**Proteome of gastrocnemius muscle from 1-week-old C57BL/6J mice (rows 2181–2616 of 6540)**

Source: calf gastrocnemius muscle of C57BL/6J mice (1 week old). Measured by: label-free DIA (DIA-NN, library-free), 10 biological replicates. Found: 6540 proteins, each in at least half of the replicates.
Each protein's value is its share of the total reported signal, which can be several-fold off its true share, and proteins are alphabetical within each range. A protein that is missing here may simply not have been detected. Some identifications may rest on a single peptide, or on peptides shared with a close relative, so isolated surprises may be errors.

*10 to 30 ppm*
Gene name	Protein name
4930544G11Rik	RIKEN cDNA 4930544G11 gene
Abcc3	ATP-binding cassette sub-family C member 3
Abcf2	ATP-binding cassette sub-family F member 2
Acat2	Acetyl-CoA acetyltransferase, cytosolic
Acly	ATP-citrate synthase
Acot7	Cytosolic acyl coenzyme A thioester hydrolase
Acsl6	Long-chain-fatty-acid--CoA ligase 6
Actl6a	Actin-like protein 6A
Acy1	Aminoacylase-1
Adgre5	Adhesion G protein-coupled receptor E5
Adss2	Adenylosuccinate synthetase isozyme 2
Afdn	Afadin
Afg2a	ATPase family gene 2 protein homolog A
Aga	N(4)-(beta-N-acetylglucosaminyl)-L-asparaginase
Ahcyl1	S-adenosylhomocysteine hydrolase-like protein 1
Aif1l	Allograft inflammatory factor 1-like
Akt1s1	Proline-rich AKT1 substrate 1
Akt2	RAC-beta serine/threonine-protein kinase
Aldh7a1	Alpha-aminoadipic semialdehyde dehydrogenase
Ampd3	AMP deaminase 3
Ap1m1	AP-1 complex subunit mu-1
Apmap	Adipocyte plasma membrane-associated protein
Appl1	DCC-interacting protein 13-alpha
Arf6	ADP-ribosylation factor 6
Arfgap3	ADP-ribosylation factor GTPase-activating protein 3
Arhgef1	Rho guanine nucleotide exchange factor 1
Arih1	E3 ubiquitin-protein ligase ARIH1
Arpc1a	Actin-related protein 2/3 complex subunit 1A
Arpin	Arpin
Art1	GPI-linked NAD(P)(+)--arginine ADP-ribosyltransferase 1
Asah1	Acid ceramidase
Asns	Asparagine synthetase [glutamine-hydrolyzing]
Asrgl1	Isoaspartyl peptidase/L-asparaginase
Atad1	Outer mitochondrial transmembrane helix translocase
Atl2	Atlastin-2
Atp2b1	Plasma membrane calcium-transporting ATPase 1
Atp6v0d1	V-type proton ATPase subunit d 1
Atp6v1c1	V-type proton ATPase subunit C 1
Atrip	ATR-interacting protein
Babam1	BRISC and BRCA1-A complex member 1
Bacc1	BPTF-associated chromatin complex component 1
Bcas2	Pre-mRNA-splicing factor SPF27
Bles03	UPF0696 protein C11orf68 homolog
Blvra	Biliverdin reductase A
Bola3	BolA-like protein 3
Bpgm	Bisphosphoglycerate mutase
Bphl	Serine hydrolase BPHL
Brd4	Bromodomain-containing protein 4
Brk1	Protein BRICK1
C1qtnf3	Complement C1q tumor necrosis factor-related protein 3
Cacng6	Voltage-dependent calcium channel gamma-6 subunit
Capn6	Calpain-6
Capn8	Calpain-8
Casp7	Caspase-7
Cbr4	3-oxoacyl-[acyl-carrier-protein] reductase
Ccar1	Cell division cycle and apoptosis regulator protein 1
Ccdc141	Coiled-coil domain-containing protein 141
Cck	Cholecystokinin
Ccs	Copper chaperone for superoxide dismutase
Cd163	Scavenger receptor cysteine-rich type 1 protein M130
Cd2ap	CD2-associated protein
Cd2bp2	CD2 antigen cytoplasmic tail-binding protein 2
Cdc26	Anaphase-promoting complex subunit CDC26
Cdc5l	Cell division cycle 5-like protein
Cdh5	Cadherin-5
Cdk2ap1	Cyclin-dependent kinase 2-associated protein 1
Cdk5	Cyclin-dependent kinase 5
Celsr3	Cadherin EGF LAG seven-pass G-type receptor 3
Cfb	Complement factor B
Cggbp1	CGG triplet repeat-binding protein 1
Chid1	Chitinase domain-containing protein 1
Chmp3	Charged multivesicular body protein 3
Chmp5	Charged multivesicular body protein 5
Chtop	Chromatin target of PRMT1 protein
Cisd2	CDGSH iron-sulfur domain-containing protein 2
Cln8	Protein CLN8
Clns1a	Methylosome subunit pICln
Clptm1	Putative lipid scramblase CLPTM1
Clpx	ATP-dependent clpX-like chaperone, mitochondrial
Cmc2	COX assembly mitochondrial protein 2 homolog
Cnpy3	Protein canopy homolog 3
Col5a2	Collagen alpha-2(V) chain
Colec12	Collectin-12
Colgalt1	Procollagen galactosyltransferase 1
Commd6	COMM domain-containing protein 6
Copz1	Coatomer subunit zeta-1
Coq10a	Coenzyme Q10A
Cracdl	Capping protein-inhibiting regulator of actin-like
Creld1	Protein disulfide isomerase Creld1
Creld2	Protein disulfide isomerase Creld2
Cst3	Cystatin-C
Cstdc4	Cystatin domain-containing 4
Ctnnbip1	Beta-catenin-interacting protein 1
Ctnnbl1	Beta-catenin-like protein 1
Ctps1	CTP synthase 1
Ctsc	Dipeptidyl peptidase 1
Cul5	Cullin-5
Cwc15	Spliceosome-associated protein CWC15 homolog
Cystm1	Cysteine-rich and transmembrane domain-containing protein 1
Dcaf8	DDB1- and CUL4-associated factor 8
Dctn1	Dynactin subunit 1
Deptor	DEP domain-containing mTOR-interacting protein
Dhdh	Trans-1,2-dihydrobenzene-1,2-diol dehydrogenase
Dhrs1	Dehydrogenase/reductase SDR family member 1
Dmxl2	DmX-like protein 2
Dnah17	Dynein axonemal heavy chain 17
Dnaja1	DnaJ homolog subfamily A member 1
Dnaja3	DnaJ homolog subfamily A member 3, mitochondrial
Dnaja4	DnaJ homolog subfamily A member 4
Dnajb11	DnaJ homolog subfamily B member 11
Dnajc11	DnaJ homolog subfamily C member 11
Dnajc7	DnaJ homolog subfamily C member 7
Dnm1	Dynamin-1
Dnmt3a	DNA (cytosine-5)-methyltransferase 3A
Drg2	Developmentally-regulated GTP-binding protein 2
Edc4	Enhancer of mRNA-decapping protein 4
Emc1	ER membrane protein complex subunit 1
Emc10	ER membrane protein complex subunit 10
Emc7	Endoplasmic reticulum membrane protein complex subunit 7
Emid1	EMI domain-containing protein 1
Enpp3	Ectonucleotide pyrophosphatase/phosphodiesterase family member 3
Ephx1	Epoxide hydrolase 1
Eps15	Epidermal growth factor receptor substrate 15
Erc1	ELKS/Rab6-interacting/CAST family member 1
Etfrf1	Electron transfer flavoprotein regulatory factor 1
Ethe1	Persulfide dioxygenase ETHE1, mitochondrial
Ezr	Ezrin
Fadd	FAS-associated death domain protein
Fam3c	Protein FAM3C
Fam98b	Protein FAM98B
Farp1	FERM, ARHGEF and pleckstrin domain-containing protein 1
Farsa	Phenylalanine--tRNA ligase alpha subunit
Fbln1	Fibulin-1
Fbxo40	F-box only protein 40
Fdps	Farnesyl pyrophosphate synthase
Fen1	Flap endonuclease 1
Fip1l1	Pre-mRNA 3'-end-processing factor FIP1
Flii	Protein flightless-1 homolog
Flot1	Flotillin-1
Flot2	Flotillin-2
Fnta	Protein farnesyltransferase/geranylgeranyltransferase type-1 subunit alpha
Frzb	Secreted frizzled-related protein 3
Fyco1	FYVE and coiled-coil domain-containing protein 1
Gadd45gip1	Large ribosomal subunit protein mL64
Galnt2	Polypeptide N-acetylgalactosaminyltransferase 2
Gfer	FAD-linked sulfhydryl oxidase ALR
Gga1	ADP-ribosylation factor-binding protein GGA1
Gid8	Glucose-induced degradation protein 8 homolog
Glb1	Beta-galactosidase
Gm56451	Predicted gene, 56451
Gmppb	Mannose-1-phosphate guanylyltransferase catalytic subunit beta
Gmps	GMP synthase [glutamine-hydrolyzing]
Gnai3	Guanine nucleotide-binding protein G(i) subunit alpha-3
Gng10	Guanine nucleotide-binding protein G(I)/G(S)/G(O) subunit gamma-10
Golt1b	Vesicle transport protein GOT1B
Gphn	Gephyrin
Gpt	Alanine aminotransferase 1
Gpx3	Glutathione peroxidase 3
Gpx8	Probable glutathione peroxidase 8
Grb10	Growth factor receptor-bound protein 10
Grcc10	Protein C10
Gsk3b	Glycogen synthase kinase-3 beta
Gstz1	Maleylacetoacetate isomerase
H1f10	H1 histone family, member X
H2bc26/H2bu2	Histone H2B type 3-B
Hccs	Holocytochrome c-type synthase
Hdac1	Histone deacetylase 1
Hdgfl3	Hepatoma-derived growth factor-related protein 3
Hectd1	E3 ubiquitin-protein ligase HECTD1
Hibch	3-hydroxyisobutyryl-CoA hydrolase, mitochondrial
Hmgcl	Hydroxymethylglutaryl-CoA lyase, mitochondrial
Homer1	Homer protein homolog 1
Hrg	Histidine-rich glycoprotein
Hsd17b4	Peroxisomal multifunctional enzyme type 2
Hsdl2	Hydroxysteroid dehydrogenase-like protein 2
Hsph1	Heat shock protein 105 kDa
Htatsf1	17S U2 SnRNP complex component HTATSF1
Ifi30	Gamma-interferon-inducible lysosomal thiol reductase
Ifitm2	Interferon-induced transmembrane protein 2
Igkv10-96	Immunoglobulin kappa variable 10-96
Igkv8-30	Immunoglobulin kappa chain variable 8-30
Irf2bp2	Interferon regulatory factor 2-binding protein 2
Iscu	Iron-sulfur cluster assembly enzyme ISCU
Ist1	IST1 homolog
Isyna1	Inositol-3-phosphate synthase 1
Jpt2	Jupiter microtubule associated homolog 2
Kcnc2	Voltage-gated potassium channel KCNC2
Kdelr3	ER lumen protein-retaining receptor 3
Kiaa1671	Uncharacterized protein KIAA1671
Kif1b	Kinesin-like protein KIF1B
Kpna6	Importin subunit alpha-7
Krt79	Keratin, type II cytoskeletal 79
Lamtor3	Ragulator complex protein LAMTOR3
Lamtor4	Ragulator complex protein LAMTOR4
Letm1	Mitochondrial proton/calcium exchanger protein
Lgalsl	Galectin-related protein
Limd1	LIM domain-containing protein 1
Lman2l	VIP36-like protein
Lmod2	Leiomodin-2
Lmod3	Leiomodin-3
Lrp2	Low-density lipoprotein receptor-related protein 2
Lxn	Latexin
Lyn	Tyrosine-protein kinase Lyn
Lyve1	Lymphatic vessel endothelial hyaluronic acid receptor 1
Lyz2	Lysozyme C-2
Macroh2a2	Core histone macro-H2A.2
Magt1	Dolichyl-diphosphooligosaccharide--protein glycosyltransferase subunit MAGT1
Mak	Serine/threonine-protein kinase MAK
Man2b1	Lysosomal alpha-mannosidase
Maoa	Amine oxidase [flavin-containing] A
Map2k2	Dual specificity mitogen-activated protein kinase kinase 2
Map2k4	Dual specificity mitogen-activated protein kinase kinase 4
Map3k12	Mitogen-activated protein kinase kinase kinase 12
Map4k4	Mitogen-activated protein kinase kinase kinase kinase 4
Map6	Microtubule-associated protein 6
Mapk3	Mitogen-activated protein kinase 3
Mapk6	Mitogen-activated protein kinase 6
Mapkapk2	MAP kinase-activated protein kinase 2
Mars1	Methionine--tRNA ligase, cytoplasmic
Mbd1	Methyl-CpG-binding domain protein 1
Mcm2	DNA replication licensing factor MCM2
Mcm3	DNA replication licensing factor MCM3
Mcm5	DNA replication licensing factor MCM5
Mcpt4	Mast cell protease 4
Mecp2	Methyl-CpG-binding protein 2
Mfap4	Microfibril-associated glycoprotein 4
Mfn1	Mitofusin-1
Mia2	Melanoma inhibitory activity protein 2
Mia3	Transport and Golgi organization protein 1 homolog
Mlycd	Malonyl-CoA decarboxylase, mitochondrial
Mogs	Mannosyl-oligosaccharide glucosidase
Mon2	Protein MON2 homolog
Mpdu1	Mannose-P-dolichol utilization defect 1 protein
Mpst	3-mercaptopyruvate sulfurtransferase
Mrpl34	Large ribosomal subunit protein bL34m
Mrpl38	Large ribosomal subunit protein mL38
Mrpl49	Large ribosomal subunit protein mL49
Mrpl53	Large ribosomal subunit protein mL53
Mrpl9	Large ribosomal subunit protein bL9m
Mrps16	Small ribosomal subunit protein bS16m
Mrps22	Small ribosomal subunit protein mS22
Mrps6	Small ribosomal subunit protein bS6m
mt-Co3	Cytochrome c oxidase subunit 3
mt-Nd2	NADH-ubiquinone oxidoreductase chain 2
Mthfd1l	Monofunctional C1-tetrahydrofolate synthase, mitochondrial
Mtx2	Metaxin-2
Mvp	Major vault protein
Mydgf	Myeloid-derived growth factor
Myh14	Myosin-14
Myo1b	Unconventional myosin-Ib
Myo1e	Unconventional myosin-Ie
Naa15	N-alpha-acetyltransferase 15, NatA auxiliary subunit
Nae1	NEDD8-activating enzyme E1 regulatory subunit
Naga	Alpha-N-acetylgalactosaminidase
Naxd	ATP-dependent (S)-NAD(P)H-hydrate dehydratase
Ncln	BOS complex subunit NCLN
Ndrg3	Protein NDRG3
Ndufaf5	Arginine-hydroxylase NDUFAF5, mitochondrial
Necap2	Adaptin ear-binding coat-associated protein 2
Nefh	Neurofilament heavy polypeptide
Nfib	Nuclear factor 1 B-type
Nmral1	NmrA-like family domain-containing protein 1
Nol12	Nucleolar protein 12
Nomo1	BOS complex subunit NOMO1
Nop16	Nucleolar protein 16
Nop58	Nucleolar protein 58
Nploc4	Nuclear protein localization protein 4 homolog
Nrap	Nebulin-related-anchoring protein
Nt5c2	Cytosolic purine 5'-nucleotidase
Nt5c3b	7-methylguanosine phosphate-specific 5'-nucleotidase
Nudt16l1	Tudor-interacting repair regulator protein
Nudt2	Bis(5'-nucleosyl)-tetraphosphatase [asymmetrical]
Nudt4	Diphosphoinositol polyphosphate phosphohydrolase 2
Nudt5	ADP-sugar pyrophosphatase
Nudt9	ADP-ribose pyrophosphatase, mitochondrial
Nup153	Nuclear pore complex protein Nup153
Nup58	Nucleoporin p58/p45
Nup62	Nuclear pore glycoprotein p62
Ogdhl	Oxoglutarate dehydrogenase (succinyl-transferring)
Opa1	Dynamin-like GTPase OPA1, mitochondrial
Palm	Paralemmin-1
Parp1	Poly [ADP-ribose] polymerase 1
Pbp2	Phosphatidylethanolamine-binding protein 2
Pc	Pyruvate carboxylase, mitochondrial
Pccb	Propionyl-CoA carboxylase beta chain, mitochondrial
Pck2	Phosphoenolpyruvate carboxykinase [GTP], mitochondrial
Pcm1	Pericentriolar material 1 protein
Pdcd10	Programmed cell death protein 10
Pdcd4	Programmed cell death protein 4
Pef1	Peflin
Pex39	Peroxisomal biogenesis factor 39
Pfas	Phosphoribosylformylglycinamidine synthase
Pfdn4	Prefoldin subunit 4
Pgm2	Phosphopentomutase
Phf5a	PHD finger-like domain-containing protein 5A
Plod1	Procollagen-lysine,2-oxoglutarate 5-dioxygenase 1
Podxl	Podocalyxin
Polr2i	DNA-directed RNA polymerase II subunit RPB9
Ppil1	Peptidyl-prolyl cis-trans isomerase-like 1
Ppp1r12c	Protein phosphatase 1 regulatory subunit 12C
Ppp1r1a	Protein phosphatase 1 regulatory subunit 1A
Ppp1r9b	Neurabin-2
Ppp2r5d	Serine/threonine-protein phosphatase 2A 56 kDa regulatory subunit
Ppp6r1	Serine/threonine-protein phosphatase 6 regulatory subunit 1
Ppt2	Lysosomal thioesterase PPT2
Preb	Guanine nucleotide-exchange factor SEC12
Prps1	Ribose-phosphate pyrophosphokinase 1
Psmd5	26S proteasome non-ATPase regulatory subunit 5
Ptges3l	Putative protein PTGES3L
Ptgis	Prostacyclin synthase
Ptk2	Focal adhesion kinase 1
Ptk7	Inactive tyrosine-protein kinase 7
Ptpn11	Tyrosine-protein phosphatase non-receptor type 11
Ptprs	Receptor-type tyrosine-protein phosphatase S
Ptrhd1	Putative peptidyl-tRNA hydrolase PTRHD1
Pttg1ip	Pituitary tumor-transforming gene 1 protein-interacting protein
Puf60	Poly(U)-binding-splicing factor PUF60
Q9CRC3	UPF0235 protein C15orf40 homolog
Rab22a	Ras-related protein Rab-22A
Rab5c	Ras-related protein Rab-5C
Rad21	Double-strand-break repair protein rad21 homolog
Rap1a	Ras-related protein Rap-1A
Rap2c	Ras-related protein Rap-2c
Raph1	Ras association (RalGDS/AF-6) and pleckstrin homology domains 1
Rbm12	RNA-binding protein 12
Rbms1	RNA-binding motif, single-stranded-interacting protein 1
Rhob	Rho-related GTP-binding protein RhoB
Rhog	Rho-related GTP-binding protein RhoG
Rmdn1	Regulator of microtubule dynamics protein 1
Rnase4	Ribonuclease 4
Rnaset2a/Rnaset2b	Ribonuclease T2-A
Rnf185	E3 ubiquitin-protein ligase RNF185
Rnf7	RING-box protein 2
Rock2	Rho-associated protein kinase 2
Romo1	Reactive oxygen species modulator 1
Rpa2	Replication protein A 32 kDa subunit
Rpa3	Replication protein A 14 kDa subunit
Rps6kb1	Ribosomal protein S6 kinase beta-1
Rragc	Ras-related GTP-binding protein C
Rwdd4	RWD domain-containing protein 4
S100a16	Protein S100-A16
Samhd1	Deoxynucleoside triphosphate triphosphohydrolase SAMHD1
Sart1	U4/U6.U5 tri-snRNP-associated protein 1
Sbds	Ribosome maturation protein SBDS
Scfd1	Sec1 family domain-containing protein 1
Scg2	Secretogranin-2
Scn4b	Sodium channel regulatory subunit beta-4
Sco1	Protein SCO1 homolog, mitochondrial
Scpep1	Retinoid-inducible serine carboxypeptidase
Scrn3	Secernin-3
Sec23ip	SEC23-interacting protein
Sec24d	Sec24-related gene family, member D (S. cerevisiae)
Selenoh	Selenoprotein H
Septin8	Septin-8
Serpinb9	Leukocyte elastase inhibitor
Serping1	Plasma protease C1 inhibitor
Setd3	Actin-histidine N-methyltransferase
Sf3b6	Splicing factor 3B subunit 6
Sfxn3	Sideroflexin-3
Sh3kbp1	SH3 domain-containing kinase-binding protein 1
Slc16a1	Monocarboxylate transporter 1
Slc27a1	Long-chain fatty acid transport protein 1
Slc29a1	Equilibrative nucleoside transporter 1
Slk	STE20-like serine/threonine-protein kinase
Smad2	Mothers against decapentaplegic homolog 2
Smarca5	SWI/SNF-related matrix-associated actin-dependent regulator of chromatin subfamily A member 5
Smarce1	SWI/SNF-related matrix-associated actin-dependent regulator of chromatin subfamily E member 1
Smc1a	Structural maintenance of chromosomes protein 1A
Smc3	Structural maintenance of chromosomes protein 3
Smyd2	N-lysine methyltransferase SMYD2
Sorbs2	Sorbin and SH3 domain-containing protein 2
Sort1	Sortilin
Srp14	Signal recognition particle 14 kDa protein
Srp54	Signal recognition particle subunit SRP54
Srprb	Signal recognition particle receptor subunit beta
Srsf4	Serine/arginine-rich splicing factor 4
Stk11ip	Serine/threonine-protein kinase 11-interacting protein
Stk24	Serine/threonine-protein kinase 24
Stk39	STE20/SPS1-related proline-alanine-rich protein kinase
Stt3b	Dolichyl-diphosphooligosaccharide--protein glycosyltransferase subunit STT3B
Stx7	Syntaxin-7
Stx8	Syntaxin-8
Styxl2	Serine/threonine/tyrosine-interacting-like protein 2
Sugt1	Protein SGT1 homolog
Sun2	SUN domain-containing protein 2
Supt16h	FACT complex subunit SPT16
Supt4h1a/Supt4h1b	Transcription elongation factor SPT4-A
Syap1	Synapse-associated protein 1
Syne1	Nesprin-1
Syne2	Nesprin-2
Synj2bp	Synaptojanin-2-binding protein
Tacc2	Transforming acidic coiled-coil-containing protein 2
Tbcb	Tubulin-folding cofactor B
Thada	tRNA (32-2'-O)-methyltransferase regulator THADA
Thbs1	Thrombospondin-1
Thrsp	Thyroid hormone-inducible hepatic protein
Tial1	Nucleolysin TIAR
Timm50	Mitochondrial import inner membrane translocase subunit TIM50
Tmem11	Transmembrane protein 11, mitochondrial
Tmem167a	Protein kish-A
Tmem30a	Cell cycle control protein 50A
Tmem65	Transmembrane protein 65
Tmx1	Thioredoxin-related transmembrane protein 1
Tmx3	Protein disulfide-isomerase TMX3
Tppp	Tubulin polymerization-promoting protein
Ttc1	Tetratricopeptide repeat protein 1
Ttll12	Tubulin--tyrosine ligase-like protein 12
Twf1	Twinfilin-1
Txn2	Thioredoxin, mitochondrial
Txnrd1	Thioredoxin reductase 1, cytoplasmic
Uba2	SUMO-activating enzyme subunit 2
Uba3	NEDD8-activating enzyme E1 catalytic subunit
Ubac1	Ubiquitin-associated domain-containing protein 1
Ube2b	Ubiquitin-conjugating enzyme E2 B
Ube2d1	Ubiquitin-conjugating enzyme E2 D1
Ube2g1	Ubiquitin-conjugating enzyme E2 G1
Ube2v1	Ubiquitin-conjugating enzyme E2 variant 1
Ubqln4	Ubiquilin-4
Ubr4	E3 ubiquitin-protein ligase UBR4
Uckl1	Uridine-cytidine kinase-like 1
Ugdh	UDP-glucose 6-dehydrogenase
Uros	Uroporphyrinogen-III synthase
Usf3	Gene model 608, (NCBI)
Usp15	Ubiquitin carboxyl-terminal hydrolase 15
Usp7	Ubiquitin carboxyl-terminal hydrolase 7
Vamp2	Vesicle-associated membrane protein 2
Vps26b	Vacuolar protein sorting-associated protein 26B
Vps28	Vacuolar protein sorting-associated protein 28 homolog
Vta1	Vacuolar protein sorting-associated protein VTA1 homolog
Vti1b	Vesicle transport through interaction with t-SNAREs homolog 1B
Wbp11	WW domain-binding protein 11
Wdr77	Methylosome protein WDR77
Xkr5	XK-related protein 5
Ykt6	Synaptobrevin homolog YKT6
Zkscan1	Zinc finger protein with KRAB and SCAN domains 1
Znf185	Zinc finger protein 185